# Homo sapiens CDC45, Cell division control protein 45 homolog

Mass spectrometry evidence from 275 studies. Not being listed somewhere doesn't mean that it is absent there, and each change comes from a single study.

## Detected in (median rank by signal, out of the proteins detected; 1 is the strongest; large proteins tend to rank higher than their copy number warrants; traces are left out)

H460 cells: #1500 of 6500 (1 study)
LPS141 cells: #2000 of 8200 (1 study)
NCI-H2030 cells: #2000 of 7900 (1 study)
K562 cells: #1700 of 6000 (22 studies, middle half 1400 to 2100)
BLM cells: #2100 of 7700 (1 study)
Flp-In T-REx 293 cells: #2300 of 8300 (1 study)
HL-60 cells: #2100 of 5500 (4 studies, 1500 to 2900)
SK-MEL-147 cells: #2500 of 8000 (1 study)
QBI-293 cells: #2400 of 7000 (1 study)
MOLT-4 cells: #2300 of 6100 (1 study)
T2 cells: #2000 of 4700 (1 study)
SNU-C5 cells (Homo sapiens with Escherichia coli): #2900 of 9100 (1 study)
NALM-6 cells: #2800 of 8100 (1 study)
HPAC cells: #2400 of 6100 (1 study)
GP2d cells: #2500 of 6200 (1 study)
Flp-In 293 cells: #2800 of 7700 (1 study)
HEK293 Flp-In cells: #3000 of 8400 (1 study)
U2OS cells: #2800 of 7000 (10 studies, middle half 2400 to 3800)
SNU-C5 cells: #3000 of 8000 (1 study)
LM2 cells: #3000 of 7400 (1 study)
A673 cells: #2800 of 6300 (1 study)
NCI-H1975 cells: #3100 of 7900 (1 study)
Jurkat cells: #3000 of 7100 (10 studies, middle half 2500 to 3600)
HEK293T cells: #2800 of 6300 (25 studies, middle half 2100 to 3300)
SK-MEL-2 cells: #2900 of 6600 (1 study)
T cells: #2400 of 4200 (2 studies, 2100 to 2700)
JeKo-1 cells: #2700 of 5500 (1 study)
TEX cells: #3000 of 6800 (1 study)
MOLM-13 cells: #3000 of 6600 (2 studies, 1900 to 4100)
143B cells: #2500 of 4500 (1 study)
HepG2 cells: #3400 of 8200 (3 studies, 2600 to 6500)
LP-1 cells: #3400 of 8100 (1 study)
melanoma cells: #3300 of 7400 (1 study)
SUP-T1 cells: #2100 of 3100 (1 study)
CD4+ T cells: #3400 of 7700 (1 study)
A549-ACE2 cells: #2800 of 5100 (1 study)
hematopoietic stem cells: #2300 of 3500 (1 study)
LS174T cells: #3000 of 6000 (1 study)
HEK293 cells: #3300 of 7100 (30 studies, middle half 2400 to 4000)
T-REx-293 cells: #3300 of 7100 (2 studies, 3100 to 3500)
HEK293A cells: #2600 of 4400 (1 study)
cultured cancer cells: #3600 of 8300 (1 study)
MEL202 R625G-DEG cells: #3600 of 7900 (1 study)
A549-ACE2 cells (Homo sapiens with Severe acute respiratory syndrome coronavirus 2): #2900 of 5200 (1 study)
Kasumi-1 cells: #2700 of 4500 (3 studies, 2500 to 3900)
OE33 cells: #3000 of 5500 (1 study)
A431 cells: #3600 of 8000 (2 studies, 3000 to 4300)
CD8+ CAR-T cells: #3300 of 6400 (1 study)
PLB-985 cells: #3200 of 5900 (1 study)
CCRF-CEM cells: #2500 of 3600 (1 study)
HAP1 cells: #3600 of 7100 (10 studies, middle half 3100 to 3700)
OPM-2 cells: #3800 of 8100 (1 study)
MM.1S cells: #3700 of 7600 (2 studies, 3400 to 4100)
A2780 cells: #3800 of 7300 (1 study)
293T cells: #3800 of 7600 (1 study)
D283 Med cells: #4300 of 9600 (1 study)
293T cells (Homo sapiens with Severe acute respiratory syndrome coronavirus 2): #3900 of 7600 (1 study)
fibroblasts: #3900 of 7600 (1 study)
U1 cells (Homo sapiens with Human immunodeficiency virus 1): #3600 of 6400 (1 study)
BE(2)-C cells: #3800 of 7400 (1 study)
KBM-7 cells: #3900 of 7500 (1 study)
Merkel cell carcinoma xenograft tumor (Homo sapiens with Mus musculus): #4600 of 11000 (1 study)
trophectoderm-like cells: #4200 of 8600 (1 study)
lymphoma cell lines: #4300 of 9100 (1 study)
SW1990 cells: #3800 of 7000 (1 study)
Hs 578T cells: #3400 of 5500 (1 study)
SUM159PT cells: #3800 of 6800 (2 studies, 2900 to 4700)
prostate cancer cells: #4500 of 9600 (1 study)
HCT-15 cells: #3400 of 5400 (1 study)
ML-2 cells: #3500 of 5800 (1 study)
MelJuSo cells: #3800 of 6700 (1 study)
U937 cells: #3800 of 6800 (2 studies, 3500 to 4200)
embryoid bodies: #4600 of 9500 (1 study)
OCI-AML3 cells: #3400 of 5200 (2 studies, 3000 to 3800)
OCI-AML2 cells: #3400 of 5200 (2 studies, 3100 to 3800)
SW480 cells: #3900 of 6700 (4 studies, 3300 to 4600)
K029A cells: #3900 of 6600 (1 study)
RKO cells: #4100 of 7100 (4 studies, 3500 to 4500)
T-ALL cells: #4200 of 7500 (1 study)
MV4-11 cells: #4400 of 8400 (2 studies, 4200 to 4600)
SCaBER cells: #3600 of 5400 (1 study)
A375 cells: #4100 of 7100 (4 studies, 3600 to 4300)
HaCaT cells: #4600 of 9000 (2 studies, 4400 to 4800)
THP-1 cells: #3800 of 6100 (8 studies, middle half 3200 to 4100)
A549 cells (Homo sapiens with Simian adenovirus Y25 with Severe acute respiratory syndrome coronavirus 2): #3900 of 6400 (1 study)
HT-1080 cells: #4600 of 8500 (2 studies, 3600 to 5500)
22Rv1 cells: #3900 of 6300 (2 studies, 3400 to 4500)
UM-UC-3 cells: #3600 of 5200 (1 study)
PNT1A cells: #3600 of 5300 (1 study)
Caco-2 cells: #4300 of 7400 (1 study)
LS1034 cells: #4500 of 7900 (1 study)
Calu-3 cells (Homo sapiens with Severe acute respiratory syndrome coronavirus 2): #4400 of 7400 (1 study)
RS4;11 cells: #3900 of 5800 (1 study)
Huh7 cells (Homo sapiens with Severe acute respiratory syndrome coronavirus 2): #4500 of 7600 (1 study)
2-cell embryo: #4000 of 6100 (1 study)
SW620 cells: #4300 of 7000 (2 studies, 3900 to 4700)
Caco-2 cells (Homo sapiens with Severe acute respiratory syndrome coronavirus 2): #4400 of 7400 (1 study)
MDA-MB-231 cells: #4200 of 6600 (7 studies, 3300 to 5900)
HCT116 cells: #4800 of 8700 (5 studies, 4000 to 5900)
NB4 cells: #4000 of 6000 (1 study)
HMC3 cells: #4800 of 8200 (1 study)
OCI-AML5 cells: #4000 of 5900 (1 study)
SH-SY5Y cells: #5000 of 8900 (6 studies, 3900 to 5200)
TIG-3 cells: #4400 of 6700 (1 study)
MFM223 and MDA-MB-231 cells: #4400 of 6900 (1 study)
LS180 cells: #5600 of 11000 (1 study)
SKOV3-IP1 cells: #4300 of 6300 (1 study)
HT-29 cells: #4900 of 8300 (4 studies, 3300 to 5800)
KM12 cells: #4400 of 6700 (1 study)
embryonic stem cells: #4900 of 8300 (2 studies, 4000 to 5800)
MCF-7 cells: #4800 of 7900 (8 studies, middle half 4200 to 5100)
glioblastoma cells: #4600 of 7200 (1 study)
SEM cells: #4900 of 8100 (1 study)
A549 cells: #4700 of 7300 (7 studies, 1600 to 5600)
SK-MEL-28 cells: #5700 of 11000 (1 study)
OCI-Ly1 cells: #5000 of 7900 (1 study)
AML cells: #4500 of 6600 (1 study)
Huh7 cells: #4900 of 7900 (4 studies, 4500 to 6500)
JJN-3 cells: #5100 of 8400 (1 study)
KM12C cells: #4700 of 6800 (1 study)
Calu-3 cells: #4900 of 7400 (1 study)
DLD-1 cells: #5500 of 9300 (2 studies, 5200 to 5700)
MIA PaCa-2 cells: #5000 of 7800 (2 studies, 4400 to 5600)
HMy2.C1R cells: #5000 of 7700 (1 study)
Huh7 cells (Homo sapiens with MERS coronavirus): #4700 of 6900 (1 study)
giant cell tumor of bone cells: #4900 of 7000 (1 study)
NCI-H1568 cells: #4900 of 7200 (1 study)
LNCaP cells: #5200 of 7800 (2 studies, 4100 to 6200)
induced pluripotent stem cells: #5200 of 7800 (3 studies, 4800 to 5400)
1321N1 cells: #6100 of 11000 (1 study)
MDA-MB-468 cells: #5500 of 8800 (2 studies, 4400 to 6700)

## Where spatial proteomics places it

nucleus: NCI-H1568 cells
nucleosol: MCF7 cells
cytosol, including cytoskeleton (UniProt gives nucleus and chromosome): U251 cells
cytosol (UniProt gives nucleus and chromosome): HEK293 cells

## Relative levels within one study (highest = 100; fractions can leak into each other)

haematopoietic and lymphoid cancer cell lines 100, esophagus cancer cell lines 64, skin cancer cell lines 58, large intestine cancer cell lines 56, down to pleura cancer cell lines 30
MDA-MB-453 cells 100, HCC2157 cells 89, HCC1599 cells 70, MDA-MB-468 cells 67, down to SUM185PE cells 50
HT-29 cells 100, RKO cells 90, induced pluripotent stem cells 51
HL-60 cells 100, THP-1 cells 77, PLB-985 cells 75, ML-2 cells 66, down to ME-1 cells 19
HEK293T cells 100, U2OS cells 88, RPE1 cells 41, HCT116 cells 40
K562 cells 100, SK-MEL-2 cells 58, Jurkat cells 54, NCI-H2030 cells 42, down to NCI-H1975 cells 20
HPAC cells 100, SW1990 cells 45, MIA PaCa-2 cells 23, Panc 10.05 cells 16, down to AsPC-1 cells 7
K562 cells 100, HEK293 cells 57, U2OS cells 41, MCF7 cells 36, down to LNCaP cells 4
K562 cells 100, NOMO-1 cells 19, MOLM-16 cells 17

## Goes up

DZNep vs vehicle, mock-infected, in human A549-ACE2 cells: 1.7-fold (n=4)
EBV infection (2 days) vs uninfected, in primary B cells isolated from human peripheral blood and cultured: 2-fold (n=3)
EBV infection (4 days) vs uninfected, in primary B cells isolated from human peripheral blood and cultured: 15-fold (n=3)
EBV infection (7 days) vs uninfected, in primary B cells isolated from human peripheral blood and cultured: 10-fold (n=3)
EBV infection (14 days) vs uninfected, in primary B cells isolated from human peripheral blood and cultured: 7.7-fold (n=3)
EBV infection (28 days) vs uninfected, in primary B cells isolated from human peripheral blood and cultured: 7.3-fold (n=3)
SARS-CoV-2 infection (24 h) vs mock, in human Calu-3 cells: 1.5-fold (n=3)
BRG1 knockout after 8 months vs early time point, in human HCT116 colorectal cancer cells: 1.5-fold (n=2)
heat shock vs control, in crude chromatin fraction of human HEK293 cells: 2.5-fold (n=3)
heat shock followed by recovery vs control, in crude chromatin fraction of human HEK293 cells: 2.3-fold (n=3)
10 h (G2) vs 0 h after release from palbociclib arrest, in human hTERT-RPE-1 cells synchronised with palbociclib: 1.5-fold (n=2)
15 h (M/early G1) vs 0 h after release from palbociclib arrest, in human hTERT-RPE-1 cells synchronised with palbociclib: 1.5-fold (n=2)
day 2 vs day 0 of neuronal differentiation, in H9 human embryonic stem cells differentiating into induced neurons by NGN2 induction: 1.4-fold (n=2)
day 3 of neuronal differentiation vs undifferentiated iPSCs, in human KOLF2.1J iPSCs differentiated into neurons in culture: 2.4-fold (n=5)
day 1 vs day 0 of doxycycline-induced NGN3 differentiation, in human NGN3-inducible iPSC-derived neurons (NGN3m line) differentiated in culture: 1.6-fold (n=3)
day 3 vs day 0 of doxycycline-induced NGN3 differentiation, in human NGN3-inducible iPSC-derived neurons (NGN3m line) differentiated in culture: 2-fold (n=3)
pitavastatin plus GGPP vs pitavastatin alone, in BRAF-inhibitor resistant cells, in human K029A melanoma cells: 1.5-fold (n=3)
squamous cell carcinoma vs adenocarcinoma, in early-stage non-small cell lung cancer tumours: 1.7-fold (n=32)
large cell carcinoma vs adenocarcinoma, in early-stage non-small cell lung cancer tumours: 1.4-fold (n=22)
large cell neuroendocrine carcinoma vs adenocarcinoma, in early-stage non-small cell lung cancer tumours: 1.9-fold (n=10)
long-term estrogen deprivation vs parental regular medium, in human MCF7 breast cancer cells: 1.6-fold (n=3)
32 °C vs 37 °C in CPSF6 knockdown cells, in human U-2 OS osteosarcoma cells: 1.8-fold (n=4)

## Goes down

riboflavin-deficient vs 1 µM riboflavin medium, 144 h, in human A375 melanoma cells: 1.7-fold (n=5)
gefitinib (48 h) vs untreated, both with control siRNA, in human A431 epidermoid carcinoma cells: 1.5-fold (n=3)
PR8 wild-type influenza A virus infection vs mock, in human A549 cells: 2.4-fold (n=6)
PR8 virus with NS1 F103/M106 infection vs mock, in human A549 cells: 2.3-fold (n=6)
20 µM E2 vs untreated, in human BT474 breast cancer cells: 2.6-fold (n=4)
14 days of differentiation (PBS) vs undifferentiated, in human neural stem cells differentiated in culture for 14 days vs human neural stem cells in culture: 1.6-fold (n=3)
orthochromatic stage vs polychromatophilic stage, in FACS-sorted erythroid cells from in vitro differentiation of human CD34+ hematopoietic stem and progenitor cells: 3.2-fold (n=4)
5 µM FRB44 vs untreated, in patient-derived GNS166 glioma stem cells cultured as adherent neural stem cell cultures: 3.4-fold (n=4)
5 µM FRB56 vs untreated, in patient-derived GNS166 glioma stem cells cultured as adherent neural stem cell cultures: 2.5-fold (n=4)
gefitinib-resistant HCC827/GR vs parental HCC827, in human HCC827 lung adenocarcinoma cells: quantified only in HCC827 parental (n=3)
CB039 (24 h) vs DMSO, in human HCT-116 colon cancer cells: 2-fold (n=4)
indisulam (24 h) vs DMSO, in human HCT116 cells: 2.1-fold (n=6)
ATP5MG-tFT expression vs no fusion protein, in human HEK293 Flp-In T-REx cells: 2.7-fold (n=4)
COX6B1 knockout vs wild type, in human HEK293 cells: 1.6-fold (n=3)
ATP5F1B knockout vs wild type, in human HEK293 cells: 1.5-fold (n=3)
hypoxia (1% O2, 1 week) vs normoxia (21% O2), in human HEK293 wild-type cells: 1.7-fold (n=3)
chronic heat stress 39 °C for 1 day vs 37 °C, wild type, in human HEK293T cells: 1.8-fold (n=3)
chronic heat stress 39 °C for 4 days vs 37 °C, wild type, in human HEK293T cells: 1.6-fold (n=3)
chronic heat stress 39 °C for 1 day vs 37 °C, Hsp90α knockout, in human HEK293T cells: 2.2-fold (n=3)
chronic heat stress 39 °C for 4 days vs 37 °C, Hsp90α knockout, in human HEK293T cells: 1.8-fold (n=3); this study has 2 more such comparisons
sodium butyrate (0.5 mM, 5 days) vs undifferentiated, in human HL-60 clone 15 cells: 2.2-fold (n=4)
sodium butyrate plus IL-5 (5 days) vs undifferentiated, in human HL-60 clone 15 cells: 2.2-fold (n=4)
narciclasine (24 h) vs DMSO, in human HMC3 microglial cells: 2.2-fold (n=3)
Zika virus infection vs mock, in empty-vector control cells, in human Huh7.5 hepatoma cells transduced with lentivirus: 5.5-fold (n=4)
dengue virus 2 infection vs mock, in empty-vector control cells, in human Huh7.5 hepatoma cells transduced with lentivirus: 3.1-fold (n=5)
replicative senescent vs proliferative, in NP-40-insoluble fraction of human IMR90 lung fibroblasts: 2.6-fold (n=4)
replicative senescent vs proliferative, in total lysate of human IMR90 lung fibroblasts: quantified only in Proliferative (n=4)
Inflachromene (5 days) vs untreated, in proliferative early-passage human IMR90 lung fibroblasts: quantified only in untreated (n=3)
DMAG-17 (3 days) vs untreated, in proliferative early-passage human IMR90 lung fibroblasts: 2.9-fold (n=3)
serum starvation (0.01% FBS, 1 day) vs complete medium, in proliferative early-passage human IMR90 lung fibroblasts: quantified only in untreated (n=3)
hydrogen peroxide (2 h, lysed 24 h later) vs untreated, in proliferative early-passage human IMR90 lung fibroblasts: 2.1-fold (n=3)
replicative senescence vs proliferative cells, in human IMR90 lung fibroblasts: 2.3-fold (n=4)
replicative senescence vs proliferative, in human IMR90 lung fibroblasts: 1.7-fold (n=4)
replicative senescence vs proliferative, both treated with 8 uM Bortezomib for 4 h, in human IMR90 lung fibroblasts: 1.8-fold (n=4)
Ngn2-induced neurons (18 days) vs hiPSCs, in human hiPSC-derived Ngn2-induced neurons vs human hiPSCs: 4.1-fold (n=2)
day 8 vs day 0 of neuronal differentiation, in H9 human embryonic stem cells differentiating into induced neurons by NGN2 induction: 1.5-fold (n=2)
day 12 vs day 0 of neuronal differentiation, in H9 human embryonic stem cells differentiating into induced neurons by NGN2 induction: 1.6-fold (n=2)
day 7 of neuronal induction vs undifferentiated iPSCs, in human iPSC-derived cells carrying doxycycline-inducible NGN2, cultured feeder-free: quantified only in iPSC (n=3)
day 17 of differentiation vs day 0, in human induced pluripotent stem cells differentiated into keratinocytes in culture: quantified only in Day 0 (n=5)
day 5 vs day 3 of doxycycline-induced NGN3 differentiation, in human NGN3-inducible iPSC-derived neurons (NGN3m line) differentiated in culture: quantified only in Day 3 (n=3)
pitavastatin (24 h) vs DMSO, in BRAF-inhibitor resistant cells, in human K029A melanoma cells: 1.4-fold (n=3)
PMA vs untreated, in SNORD127-inactivated cells, in human K562 cells with SNORD127 gene inactivated: 2-fold (n=3)
PMA vs untreated, in SNORD98-inactivated cells, in human K562 cells with SNORD98 gene inactivated: 2.2-fold (n=4)
PMA vs untreated, in SNORD91A-inactivated cells, in human K562 cells with SNORD91A gene inactivated: 2.2-fold (n=4)
heat shock (0 h recovery) vs mock shock, in NP-40-soluble proteins of human K562 cells: 1.7-fold (n=3)
heat shock (1 h recovery) vs mock shock, in NP-40-soluble proteins of human K562 cells: 1.7-fold (n=3)
heat shock (2 h recovery) vs mock shock, in NP-40-soluble proteins of human K562 cells: 1.7-fold (n=3)
heat shock (3 h recovery) vs mock shock, in NP-40-soluble proteins of human K562 cells: 1.5-fold (n=3)
10-fold excess cysteine vs complete medium (24 h), in human K562 cells: 1.9-fold (n=4)
differentiation day 1 (24 h) vs proliferating myoblasts (day -1), in immortalized human KM155C25 skeletal muscle satellite cells: 1.5-fold (n=3)
10 nM R1881 vs ethanol vehicle, in human LNCaP cells grown in charcoal-stripped serum medium: 5.3-fold (n=3)
compound T (48 h) vs DMSO, in human LNCaP cells: 3.1-fold (n=3)
FGF2 (24 h) vs control, in human MCF-7 breast cancer cells: 2.1-fold (n=3)
FGF4 (24 h) vs control, in human MCF-7 breast cancer cells: 2.1-fold (n=3)
palbociclib (7 days) vs DMSO, in serum-containing medium, in human MDA-MB-231 breast cancer cells: 4.3-fold (n=2)
palbociclib (7 days) vs DMSO, serum-free medium for the last 24 h, in human MDA-MB-231 breast cancer cells: 3.7-fold (n=3)
radioresistant vs parental (radiosensitive), in human MDA-MB-231 triple-negative breast cancer cells: 2.1-fold (n=3)
palbociclib (24 h) vs DMSO, in human MM.1S multiple myeloma cells: 1.8-fold (n=2)
YKL-06-102 (24 h) vs DMSO, in human MM.1S multiple myeloma cells: 1.7-fold (n=2)
E14 (1 µM, 18 h) vs DMSO, in human MM.1S multiple myeloma cells: 2-fold (n=4)
100 nM crenolanib vs DMSO control, in human MOLM-14 acute myeloid leukemia cells: 1.4-fold (n=3)
crenolanib plus HPI-1 combination vs DMSO control, in human MOLM-14 acute myeloid leukemia cells: 1.9-fold (n=3)
IFN-γ (48 h) vs no IFN-γ, both with PTP4A1 siRNA, in human NCI-H1944 lung adenocarcinoma cells: 1.5-fold (n=3)
DOT1L inhibitor plus EZH2 inhibitor vs DMSO, in human OCI-Ly18 diffuse large B cell lymphoma cells: 1.6-fold (n=4)
doxycycline-induced CDS2 knockout vs DMSO vehicle, in human OMM2.5 uveal melanoma cells expressing Cas9 with a doxycycline-inducible CDS2 sgRNA: 2.9-fold (n=3)
RMC-7977 (24 h) vs DMSO, in human PANC-1 pancreatic cancer cells: 1.7-fold (n=3)
RMC-7977 (168 h) vs DMSO, in human PANC-1 pancreatic cancer cells: 3.3-fold (n=3)
compound T (48 h) vs DMSO, in human PC3 cells: 4.8-fold (n=3)
differentiated vs undifferentiated, wild type, in human SH-SY5Y neuroblastoma cells: 2.1-fold (n=3)
FT671 vs DMSO, undifferentiated, in human SH-SY5Y neuroblastoma cells: 2.9-fold (n=3)
retinoic acid in 10% FBS for 6 days vs undifferentiated, in human SH-SY5Y neuroblastoma cells: 2.3-fold (n=3)
retinoic acid then retinoic acid plus TPA in 10% FBS for 6 days vs undifferentiated, in human SH-SY5Y neuroblastoma cells: 2.5-fold (n=3)
differentiation for 10 days vs undifferentiated, wild type, in human SH-SY5Y neuroblastoma cells: quantified only in WT undifferentiated (n=3)
500 nM decitabine vs untreated, in human SKOV3-IP1 ovarian cancer cells: 2.1-fold (n=3)
hypoxia vs normoxia, both at pH 6.4, in human SW1222 colorectal cancer cells: 1.7-fold (n=3)
acidic pH 6.4 vs pH 7.4, both in hypoxia, in human SW1222 colorectal cancer cells: 1.7-fold (n=3)
temozolomide for 6 days vs untreated, in human U251 glioblastoma cells under continuous temozolomide treatment: 1.8-fold (n=5)
Nutlin-3a (24 h) vs DMSO, in parental cells, in human U2OS osteosarcoma cells: 2.1-fold (n=10)
Nutlin-3a (24 h) vs DMSO, in RFX7 knock-out cells, in human U2OS osteosarcoma cells: 2.4-fold (n=10)

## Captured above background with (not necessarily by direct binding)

PIH1D1 BioID vs EGFP BioID, with FBS, in streptavidin pull-downs of BioID-labelled proteins from human Flp-In T-REx 293 cells: quantified only in PIH1D1 FBS (n=3)
RPAP3 BioID vs EGFP BioID, with FBS, in streptavidin pull-downs of BioID-labelled proteins from human Flp-In T-REx 293 cells: quantified only in RPAP3 FBS (n=3)
UXT BioID vs EGFP BioID, with FBS, in streptavidin pull-downs of BioID-labelled proteins from human Flp-In T-REx 293 cells: quantified only in UXT FBS (n=3)
ADAR1 p150 EAA mutant bait vs GFP control bait, no interferon, in tagged-bait pull-downs from human Flp-In T-REx 293 cells: quantified only in p150 EAA untreated (n=3)
ZCCHC4-GFP pull-down vs GFP alone, in anti-GFP pull-downs from human HEK293 cells expressing ZCCHC4-GFP vs anti-GFP pull-downs from human HEK293 cells expressing GFP: quantified only in ZCCHC4-GFP (n=6)
wild-type GCase pull-down vs empty vector control, in anti-FLAG pull-downs from human Flp-In T-REx HEK293 cells inducibly expressing V5-FLAG-tagged GCase or empty vector: 4.4-fold (n=2)
E326K GCase pull-down vs empty vector control, in anti-FLAG pull-downs from human Flp-In T-REx HEK293 cells inducibly expressing V5-FLAG-tagged GCase or empty vector: 4.9-fold (n=2)
L444P GCase pull-down vs empty vector control, in anti-FLAG pull-downs from human Flp-In T-REx HEK293 cells inducibly expressing V5-FLAG-tagged GCase or empty vector: 4.6-fold (n=2)
TwinStrep-AMPK alpha1 pull-down vs vector control pull-down, in Strep affinity pull-downs from human HEK293T cells: 11-fold (n=3)
BirA*-LSD1 pull-down vs BirA*-NLS, in streptavidin pull-downs from human HEK293T cells transiently expressing BirA* fusion proteins: 2.3-fold (n=3)
FAM134B BiCAP pull-down vs control vector pull-down, both with Torin 1, in anti-GFP BiCAP pull-downs from human HEK293T cells co-expressing V1 and V2 constructs: 2.5-fold (n=3)
FLAG-SpCas9 EAAE mutant pull-down vs FLAG empty vector, in anti-FLAG pull-downs from human HEK293T cells: quantified only in Cas9 EAAE (n=2)
D-DAM21 pull-down vs L-DAM21 pull-down, in streptavidin pull-downs with biotinylated monobodies from human K562 cell lysate: 2.1-fold (n=3)
GFP-VPS4a pull-down vs GFP control pull-down, in anti-GFP pull-downs from human U2OS cells: quantified only in VPS4a bait (n=3)

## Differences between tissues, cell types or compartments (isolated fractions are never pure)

immortalized HCMEC/D3 cells vs primary HBMVEC, in Homo sapiens: 1.9-fold higher (n=3)
nuclear fraction vs cytoplasmic fraction, in Homo sapiens HEK293F cells: 3.9-fold higher (n=4)
HepG2 cells vs PH5CH hepatocytes, in Homo sapiens: 2.9-fold lower (n=3)
HT-29 cells vs iPSCs, in Homo sapiens: 2-fold higher (n=3)
hiPS cells vs HEK293 cells, both carrying inducible KRAB-dCas9, in Homo sapiens: 7.6-fold lower (n=3)
RKO cells vs iPSCs, in Homo sapiens: 1.8-fold higher (n=3)

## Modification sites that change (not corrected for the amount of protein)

S144 and/or S148 phosphorylation (O75419): copanlisib (24 h) vs vehicle control (24 h), in human pancreatic ductal adenocarcinoma cells: 1.6-fold lower (n=3)
S151 phosphorylation (O75419): copanlisib (24 h) vs vehicle control (24 h), in human pancreatic ductal adenocarcinoma cells: 1.7-fold lower (n=3)
S151 phosphorylation (O75419): copanlisib plus subasumstat (24 h) vs vehicle control (24 h), in human pancreatic ductal adenocarcinoma cells: 1.5-fold lower (n=3)